# Mus musculus Arhgef26, Rho guanine nucleotide exchange factor (GEF) 26

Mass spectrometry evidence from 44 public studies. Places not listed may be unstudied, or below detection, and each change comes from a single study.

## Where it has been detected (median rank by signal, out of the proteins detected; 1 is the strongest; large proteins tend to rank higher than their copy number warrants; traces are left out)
gonadal white adipocytes — rank 700 of 7600 (1 study)
glomeruli — rank 2300 of 9700 (1 study)
spinal cord stem cell cultures — rank 1900 of 4900 (1 study)
pancreas — rank 2800 of 7900 (1 study)
cortical astrocytes — rank 2900 of 6500 (1 study)
lung — rank 3000 of 7000 (7 studies, 1900 to 3600)
hippocampal neurons — rank 3600 of 7300 (2 studies, 3100 to 4000)
cortex — rank 3600 of 6700 (1 study)
hippocampus — rank 3700 of 6800 (7 studies, 1200 to 4600)
glomerulus — rank 3900 of 7400 (2 studies, 3600 to 4200)
liver — rank 4100 of 7900 (7 studies, 3400 to 5700)
kidney glomerulus — rank 4600 of 8800 (1 study)
kidney — rank 4800 of 9400 (2 studies, 3300 to 6300)
spinal cord neural stem cells — rank 3700 of 5400 (1 study)
astrocytes — rank 4000 of 6200 (1 study)
hepatoma cells — rank 4700 of 8600 (1 study)
brain — rank 4700 of 7700 (4 studies, 2300 to 5500)
cerebral cortex — rank 5200 of 8600 (1 study)
primary neurons — rank 5500 of 9200 (1 study)
stomach — rank 4800 of 7100 (1 study)
intestinal epithelial cells — rank 5000 of 7300 (1 study)
cortical neurons — rank 5700 of 8600 (1 study)
thalamus — rank 6000 of 8800 (1 study)

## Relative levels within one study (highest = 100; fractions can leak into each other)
liver 100, brain 65, kidney 35
hippocampus 100, septum 98, cerebellum 82, tectum 65, down to frontal cortex 49

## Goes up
neocortex lysate of CD-1 mice; P0 vs E17: 1.8-fold (n=3)

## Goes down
lung tissue of mice; bleomycin-induced fibrosis at day 28 vs healthy day 0: 1.7-fold (n=4)
lung tissue of mice; bleomycin vs saline, in Vcan heterozygous mice: 1.9-fold (n=3)

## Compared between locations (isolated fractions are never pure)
Mus musculus; cerebellum vs frontal cortex: 1.6-fold higher (n=8)
Mus musculus; kidney vs brain: 1.9-fold lower (n=2)
Mus musculus; liver vs brain: 1.5-fold higher (n=2)
Mus musculus nuclear extract; lung vs liver, ZT7: 5-fold higher (n=3)
Mus musculus nuclear extract; lung vs liver, ZT10: 5.7-fold higher (n=3)

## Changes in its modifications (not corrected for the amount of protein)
S123 phosphorylation (D3YYY8): mouse embryonic stem cells (E14TG2a) differentiated towards epiblast-like cells; 72 h of epiblast-like cell induction vs untreated: 4.6-fold lower (n=4)
S123 phosphorylation (D3YYY8): hippocampus of adult male C57BL/6N mice; pilocarpine-induced status epilepticus vs mock treatment, both 24 h after, diazepam given to both: 1.6-fold higher (n=4)
S123 phosphorylation (D3YYY8): quiescent primary lung fibroblasts from mice, grown to confluence in culture; 32 °C vs 37 °C, both in 350 mOsm/l medium: 1.6-fold higher (n=2)
S168 phosphorylation (D3YYY8): hippocampus of adult male C57BL/6N mice; pilocarpine-induced status epilepticus vs mock treatment, both 4 h after, diazepam given to both: 1.8-fold higher (n=4)
S199 phosphorylation (D3YYY8): hippocampus of adult male C57BL/6N mice; pilocarpine-induced status epilepticus vs mock treatment, both 24 h after, diazepam given to both: 1.4-fold higher (n=4)
S390 phosphorylation (D3YYY8): mouse embryonic stem cells (E14TG2a) differentiated towards epiblast-like cells; 72 h of epiblast-like cell induction vs untreated: 3.4-fold lower (n=4)
S390 phosphorylation (D3YYY8): quiescent primary lung fibroblasts from mice, grown to confluence in culture; 450 mOsm/l medium vs 350 mOsm/l control, both at 37 °C: 1.5-fold higher (n=2)
S390 phosphorylation (D3YYY8): quiescent primary lung fibroblasts from mice, grown to confluence in culture; 32 °C vs 37 °C, both in 350 mOsm/l medium: 1.9-fold higher (n=2)
S390 phosphorylation (D3YYY8): striatum of mice; low dose SKF vs vehicle: quantified only in vehicle (n=4)
S97 phosphorylation (D3YYY8): hippocampus of adult male C57BL/6N mice; pilocarpine-induced status epilepticus vs mock treatment, both 4 h after, diazepam given to both: 1.6-fold higher (n=4)
S97 phosphorylation (D3YYY8): hippocampus of adult male C57BL/6N mice; pilocarpine-induced status epilepticus vs mock treatment, both 24 h after, diazepam given to both: 1.6-fold higher (n=4)